24-Hydroxycholesterol

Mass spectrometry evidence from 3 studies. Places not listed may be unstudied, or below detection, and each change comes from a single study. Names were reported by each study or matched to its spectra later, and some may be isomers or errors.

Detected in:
entorhinal cortex (Mus musculus): 1 study
primary visual cortex (Mus musculus): 1 study
liver (Mus musculus): 1 study
cortex (Mus musculus): 1 study